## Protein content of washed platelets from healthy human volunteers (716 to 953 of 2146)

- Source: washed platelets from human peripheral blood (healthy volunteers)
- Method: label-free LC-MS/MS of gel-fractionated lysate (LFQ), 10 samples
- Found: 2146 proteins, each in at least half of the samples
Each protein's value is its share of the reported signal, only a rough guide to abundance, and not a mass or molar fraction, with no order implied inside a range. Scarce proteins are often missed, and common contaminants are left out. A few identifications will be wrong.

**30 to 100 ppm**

| Gene | Accession | Protein name |
| --- | --- | --- |
| ABCC4 | O15439 | ATP-binding cassette sub-family C member 4 |
| ABHD10 | Q9NUJ1 | Palmitoyl-protein thioesterase ABHD10, mitochondrial |
| ACADSB | P45954 | Short/branched chain specific acyl-CoA dehydrogenase, mitochondrial |
| ACSL5 | Q9ULC5 | Long-chain-fatty-acid--CoA ligase 5 |
| ACTG1 | P63261 | Actin, cytoplasmic 2 |
| ADSL | P30566 | Adenylosuccinate lyase |
| AGPS | O00116 | Alkyldihydroxyacetonephosphate synthase, peroxisomal |
| AIFM1 | O95831 | Apoptosis-inducing factor 1, mitochondrial |
| AKR1A1 | P14550 | Aldo-keto reductase family 1 member A1 |
| ALDH9A1 | P49189 | 4-trimethylaminobutyraldehyde dehydrogenase |
| ANXA4 | P09525 | Annexin A4 |
| AP2M1 | Q96CW1 | AP-2 complex subunit mu |
| AP3M1 | Q9Y2T2 | AP-3 complex subunit mu-1 |
| APEH | P13798 | Acylamino-acid-releasing enzyme |
| APMAP | Q9HDC9 | Adipocyte plasma membrane-associated protein |
| APOA1 | P02647 | Apolipoprotein A-I |
| APOB | P04114 | Apolipoprotein B-100 |
| ARF5 | P84085 | ADP-ribosylation factor 5 |
| ARL8A | Q96BM9 | ADP-ribosylation factor-like protein 8A |
| ATL1 | Q8WXF7 | Atlastin-1 |
| ATP1A1 | P05023 | Sodium/potassium-transporting ATPase subunit alpha-1 |
| ATP2C1 | P98194 | Calcium-transporting ATPase type 2C member 1 |
| ATP5MK | Q96IX5 | ATP synthase F(0) complex subunit k, mitochondrial |
| BID | P55957 | BH3-interacting domain death agonist |
| BOLA2 | Q9H3K6 | BolA-like protein 2 |
| BROX | Q5VW32 | BRO1 domain-containing protein BROX |
| CACYBP | Q9HB71 | Calcyclin-binding protein |
| CAD | F8VPD4 | Multifunctional protein CAD |
| CALU | O43852 | Calumenin |
| CD151 | P48509 | CD151 antigen |
| CD63 | F8VV56 | CD63 antigen |
| CDC42BPB | Q9Y5S2 | Serine/threonine-protein kinase MRCK beta |
| CFH | P08603 | Complement factor H |
| CHMP2A | O43633 | Charged multivesicular body protein 2a |
| CISD2 | Q8N5K1 | CDGSH iron-sulfur domain-containing protein 2 |
| COMT | P21964 | Catechol O-methyltransferase |
| COPS2 | P61201 | COP9 signalosome complex subunit 2 |
| COPS4 | Q9BT78 | COP9 signalosome complex subunit 4 |
| COPS6 | E7EM64 | COP9 signalosome complex subunit 6 |
| COX5A | P20674 | Cytochrome c oxidase subunit 5A, mitochondrial |
| CPNE3 | O75131 | Copine-3 |
| CRYZ | Q08257 | Quinone oxidoreductase |
| CSTB | P04080 | Cystatin-B |
| CTSC | P53634 | Dipeptidyl peptidase 1 |
| DAD1 | F5GXX5 | Dolichyl-diphosphooligosaccharide--protein glycosyltransferase subunit DAD1 |
| DCTN4 | Q9UJW0 | Dynactin subunit 4 |
| DCXR | Q7Z4W1 | L-xylulose reductase |
| DEFA1 | P59665 | Neutrophil defensin 1 |
| DHRS7 | Q9Y394 | Dehydrogenase/reductase SDR family member 7 |
| DIABLO | Q9NR28 | Diablo IAP-binding mitochondrial protein |
| DLST | P36957 | Dihydrolipoyllysine-residue succinyltransferase component of 2-oxoglutarate dehydrogenase complex, mitochondrial |
| DMTN | Q08495 | Dematin |
| DNAJB11 | Q9UBS4 | DnaJ homolog subfamily B member 11 |
| DNM1 | Q05193 | Dynamin-1 |
| DOK2 | O60496 | Docking protein 2 |
| DTD1 | Q8TEA8 | D-aminoacyl-tRNA deacylase 1 |
| DTYMK | P23919 | Thymidylate kinase |
| ECE1 | P42892 | Endothelin-converting enzyme 1 |
| EIF2B1 | Q14232 | Translation initiation factor eIF2B subunit alpha |
| EIF2S1 | P05198 | Eukaryotic translation initiation factor 2 subunit 1 |
| EIF3B | P55884 | Eukaryotic translation initiation factor 3 subunit B |
| EIF3L | Q9Y262 | Eukaryotic translation initiation factor 3 subunit L |
| EIF4A2 | Q14240 | Eukaryotic initiation factor 4A-II |
| EIF4G1 | Q04637 | Eukaryotic translation initiation factor 4 gamma 1 |
| EIF4G2 | P78344 | Eukaryotic translation initiation factor 4 gamma 2 |
| ELOB | Q15370 | Elongin-B |
| ELOC | Q15369 | Elongin-C |
| FCGR2A | P12318 | Low affinity immunoglobulin gamma Fc region receptor II-a |
| FLNC | Q14315 | Filamin-C |
| GC | D6RF35 | Vitamin D-binding protein |
| GK | P32189 | Glycerol kinase |
| GMPPB | Q9Y5P6 | Mannose-1-phosphate guanylyltransferase catalytic subunit beta |
| GOT1 | P17174 | Aspartate aminotransferase, cytoplasmic |
| GPS1 | C9JFE4 | COP9 signalosome complex subunit 1 |
| GPX4 | P36969 | Phospholipid hydroperoxide glutathione peroxidase GPX4 |
| GSTM2 | P28161 | Glutathione S-transferase Mu 2 |
| GUCY1A1 | Q02108 | Guanylate cyclase soluble subunit alpha-1 |
| GUCY1B1 | Q02153 | Guanylate cyclase soluble subunit beta-1 |
| H2BC9 | Q93079 | Histone H2B type 1-H |
| HAGH | Q16775 | Hydroxyacylglutathione hydrolase, mitochondrial |
| HARS1 | P12081 | Histidine--tRNA ligase, cytoplasmic |
| HBG2 | P69892 | Hemoglobin subunit gamma-2 |
| HDHD2 | Q9H0R4 | Haloacid dehalogenase-like hydrolase domain-containing protein 2 |
| HECTD3 | Q5T447 | E3 ubiquitin-protein ligase HECTD3 |
| HINT2 | Q9BX68 | Adenosine 5'-monophosphoramidase HINT2 |
| HMGCL | B1AK13 | Hydroxymethylglutaryl-CoA lyase, mitochondrial |
| HPCAL1 | P37235 | Hippocalcin-like protein 1 |
| ICAM2 | J3QRT5 | Intercellular adhesion molecule 2 |
| IGHG2 | P01859 | Immunoglobulin heavy constant gamma 2 |
| IGHG3 | P01860 | Immunoglobulin heavy constant gamma 3 |
| ITPR2 | Q14571 | Inositol 1,4,5-trisphosphate-gated calcium channel ITPR2 |
| IVD | P26440 | Isovaleryl-CoA dehydrogenase, mitochondrial |
| LAMA5 | O15230 | Laminin subunit alpha-5 |
| LAMP1 | P11279 | Lysosome-associated membrane glycoprotein 1 |
| LAMTOR3 | Q9UHA4 | Ragulator complex protein LAMTOR3 |
| LCP1 | P13796 | Plastin-2 |
| LGALS1 | P09382 | Galectin-1 |
| LRPPRC | P42704 | Leucine-rich PPR motif-containing protein, mitochondrial |
| LRRFIP2 | Q9Y608 | Leucine-rich repeat flightless-interacting protein 2 |
| LTA4H | P09960 | Leukotriene A-4 hydrolase |
| M6PR | P20645 | Cation-dependent mannose-6-phosphate receptor |
| MAGED2 | Q5H909 | MAGE family member D2 |
| MAN2A1 | Q16706 | Alpha-mannosidase 2 |
| MAP2K2 | P36507 | Dual specificity mitogen-activated protein kinase kinase 2 |
| MAPKAPK3 | Q16644 | MAP kinase-activated protein kinase 3 |
| MCTS1 | Q9ULC4 | Malignant T-cell-amplified sequence 1 |
| METAP1 | P53582 | Methionine aminopeptidase 1 |
| MINDY1 | Q8N5J2 | Ubiquitin carboxyl-terminal hydrolase MINDY-1 |
| MTAP | Q13126 | S-methyl-5'-thioadenosine phosphorylase |
| MTCH2 | Q9Y6C9 | Mitochondrial carrier homolog 2 |
| MTMR12 | Q9C0I1 | Myotubularin-related protein 12 |
| MVP | Q14764 | Major vault protein |
| NCK2 | O43639 | Cytoplasmic protein NCK2 |
| NCKIPSD | Q9NZQ3 | NCK-interacting protein with SH3 domain |
| NDUFA13 | Q9P0J0 | NADH dehydrogenase [ubiquinone] 1 alpha subcomplex subunit 13 |
| NDUFS1 | P28331 | NADH-ubiquinone oxidoreductase 75 kDa subunit, mitochondrial |
| NEXN | Q0ZGT2 | Nexilin |
| NID2 | Q14112 | Nidogen-2 |
| NIPSNAP2 | O75323 | Protein NipSnap homolog 2 |
| NSF | I3L0N3 | Vesicle-fusing ATPase |
| NUDT3 | O95989 | Diphosphoinositol polyphosphate phosphohydrolase 1 |
| NUDT5 | Q9UKK9 | ADP-sugar pyrophosphatase |
| OGDH | F5H801 |  |
| OSTF1 | Q92882 | Osteoclast-stimulating factor 1 |
| OXCT1 | P55809 | Succinyl-CoA:3-ketoacid coenzyme A transferase 1, mitochondrial |
| P2RX1 | P51575 | P2X purinoceptor 1 |
| PAFAH1B2 | P68402 | Platelet-activating factor acetylhydrolase IB subunit alpha2 |
| PCBP2 | Q15366 | Poly(rC)-binding protein 2 |
| PCSK6 | E7EM82 |  |
| PDCD6 | O75340 | Programmed cell death protein 6 |
| PDHB | P11177 | Pyruvate dehydrogenase E1 component subunit beta, mitochondrial |
| PEPD | P12955 | Xaa-Pro dipeptidase |
| PFAS | O15067 | Phosphoribosylformylglycinamidine synthase |
| PGRMC2 | O15173 | Membrane-associated progesterone receptor component 2 |
| PITPNB | P48739 | Phosphatidylinositol transfer protein beta isoform |
| PLIN3 | O60664 | Perilipin-3 |
| PLXNA4 | Q9HCM2 | Plexin-A4 |
| PPA2 | Q9H2U2 | Inorganic pyrophosphatase 2, mitochondrial |
| PPCS | Q9HAB8 | Phosphopantothenate--cysteine ligase |
| PPP1CB | P62140 | Serine/threonine-protein phosphatase PP1-beta catalytic subunit |
| PPP1R7 | Q15435 | Protein phosphatase 1 regulatory subunit 7 |
| PPP3CA | Q08209 | Protein phosphatase 3 catalytic subunit alpha |
| PPP6C | O00743 | Serine/threonine-protein phosphatase 6 catalytic subunit |
| PREP | P48147 | Prolyl endopeptidase |
| PRKAA1 | Q13131 | 5'-AMP-activated protein kinase catalytic subunit alpha-1 |
| PRPSAP2 | O60256 | Phosphoribosyl pyrophosphate synthase-associated protein 2 |
| PSMB9 | A2ACR1 | Proteasome subunit beta |
| PSMC2 | P35998 | 26S proteasome regulatory subunit 7 |
| PSMC3 | R4GNH3 | 26S proteasome regulatory subunit 6A |
| PSMC4 | P43686 | 26S proteasome regulatory subunit 6B |
| PSMC5 | P62195 | 26S proteasome regulatory subunit 8 |
| PSMD12 | O00232 | 26S proteasome non-ATPase regulatory subunit 12 |
| PSMD13 | Q9UNM6 | 26S proteasome non-ATPase regulatory subunit 13 |
| PSMD3 | O43242 | 26S proteasome non-ATPase regulatory subunit 3 |
| PSMD5 | Q16401 | 26S proteasome non-ATPase regulatory subunit 5 |
| PSMD7 | P51665 | 26S proteasome non-ATPase regulatory subunit 7 |
| PTGES3 | Q15185 | Prostaglandin E synthase 3 |
| PTK2 | Q05397 | Focal adhesion kinase 1 |
| PTPN1 | P18031 | Tyrosine-protein phosphatase non-receptor type 1 |
| PTPN11 | Q06124 | Tyrosine-protein phosphatase non-receptor type 11 |
| PTPRC | P08575 | Receptor-type tyrosine-protein phosphatase C |
| QARS1 | P47897 | Glutamine--tRNA ligase |
| QDPR | P09417 | Dihydropteridine reductase |
| RAB13 | P51153 | Ras-related protein Rab-13 |
| RAB4B | P61018 | Ras-related protein Rab-4B |
| RAB8B | Q92930 | Ras-related protein Rab-8B |
| RAD23B | P54727 | UV excision repair protein RAD23 homolog B |
| RARRES2 | Q99969 | Retinoic acid receptor responder protein 2 |
| RARS1 | P54136 | Arginine--tRNA ligase, cytoplasmic |
| RASA1 | P20936 | Ras GTPase-activating protein 1 |
| RENBP | P51606 | N-acylglucosamine 2-epimerase |
| RHOC | P08134 | Rho-related GTP-binding protein RhoC |
| RHOF | Q9HBH0 | Rho-related GTP-binding protein RhoF |
| RHOT1 | Q8IXI2 | Mitochondrial Rho GTPase 1 |
| RPIA | P49247 | Ribose-5-phosphate isomerase |
| RPSA | P08865 | Small ribosomal subunit protein uS2 |
| RTN1 | Q16799 | Reticulon-1 |
| RUVBL1 | Q9Y265 | RuvB-like 1 |
| RUVBL2 | Q9Y230 | RuvB-like 2 |
| SBDS | Q9Y3A5 | Ribosome maturation protein SBDS |
| SCCPDH | Q8NBX0 | Saccharopine dehydrogenase-like oxidoreductase |
| SEC23A | F5H365 | Protein transport protein SEC23 |
| SFXN1 | Q9H9B4 | Sideroflexin-1 |
| SH3GLB1 | Q9Y371 | Endophilin-B1 |
| SLC25A1 | P53007 | Tricarboxylate transport protein, mitochondrial |
| SLC25A6 | P12236 | ADP/ATP translocase 3 |
| SLC44A1 | Q8WWI5 | Choline transporter-like protein 1 |
| SLFN14 | P0C7P3 | Protein SLFN14 |
| SNAP23 | O00161 | Synaptosomal-associated protein 23 |
| SNTB1 | Q13884 | Beta-1-syntrophin |
| SNX12 | Q9UMY4 | Sorting nexin-12 |
| SNX2 | O60749 | Sorting nexin-2 |
| SPCS2 | Q15005 | Signal peptidase complex subunit 2 |
| SSR4 | P51571 | Translocon-associated protein subunit delta |
| ST3GAL6 | Q9Y274 | Type 2 lactosamine alpha-2,3-sialyltransferase |
| STK4 | Q13043 | Serine/threonine-protein kinase 4 |
| STON2 | Q8WXE9 | Stonin-2 |
| STRN | O43815 | Striatin |
| STRN3 | Q13033 | Striatin-3 |
| STXBP5 | Q5T5C0 | Syntaxin-binding protein 5 |
| SUCLA2 | F5GXC8 |  |
| SUSD1 | Q6UWL2 | Sushi domain-containing protein 1 |
| TAOK1 | Q7L7X3 | Serine/threonine-protein kinase TAO1 |
| TAOK3 | Q9H2K8 | Serine/threonine-protein kinase TAO3 |
| TAPBP | O15533 | Tapasin |
| TBCB | Q99426 | Tubulin-folding cofactor B |
| TDRD7 | Q8NHU6 | Tudor domain-containing protein 7 |
| TKFC | Q3LXA3 | Triokinase/FMN cyclase |
| TM9SF2 | Q99805 | Transmembrane 9 superfamily member 2 |
| TMED4 | Q7Z7H5 | Transmembrane emp24 domain-containing protein 4 |
| TMEM109 | Q9BVC6 | Voltage-gated monoatomic cation channel TMEM109 |
| TMEM30A | Q9NV96 | Cell cycle control protein 50A |
| TNIK | Q9UKE5 | TRAF2 and NCK-interacting protein kinase |
| TOLLIP | Q9H0E2 | Toll-interacting protein |
| TRIM58 | Q8NG06 | E3 ubiquitin-protein ligase TRIM58 |
| TXNRD1 | E9PIR7 | Thioredoxin reductase 1, cytoplasmic |
| UBA6 | A0AVT1 | Ubiquitin-like modifier-activating enzyme 6 |
| UBE2K | P61086 | Ubiquitin-conjugating enzyme E2 K |
| UBE2M | P61081 | NEDD8-conjugating enzyme Ubc12 |
| UFC1 | Q9Y3C8 | Ubiquitin-fold modifier-conjugating enzyme 1 |
| UPF1 | Q92900 | Regulator of nonsense transcripts 1 |
| USO1 | O60763 | General vesicular transport factor p115 |
| USP15 | Q9Y4E8 | Ubiquitin carboxyl-terminal hydrolase 15 |
| USP9X | Q93008 | Ubiquitin carboxyl-terminal hydrolase 9X |
| UTRN | P46939 | Utrophin |
| VAC14 | Q08AM6 | Protein VAC14 homolog |
| VAMP7 | P51809 | Vesicle-associated membrane protein 7 |
| VAMP8 | Q9BV40 | Vesicle-associated membrane protein 8 |
| VAPB | O95292 | Vesicle-associated membrane protein-associated protein B/C |
| VARS1 | P26640 | Valine--tRNA ligase |
| VPS13C | Q709C8 | Intermembrane lipid transfer protein VPS13C |
| VPS26B | Q4G0F5 | Vacuolar protein sorting-associated protein 26B |
| VPS29 | Q9UBQ0 | Vacuolar protein sorting-associated protein 29 |
| VPS4B | O75351 | Vacuolar protein sorting-associated protein 4B |
| VSIR | Q9H7M9 | V-type immunoglobulin domain-containing suppressor of T-cell activation |
| WAS | P42768 | Actin nucleation-promoting factor WAS |
| YES1 | P07947 | Tyrosine-protein kinase Yes |
| ZZEF1 | O43149 | Zinc finger ZZ-type and EF-hand domain-containing protein 1 |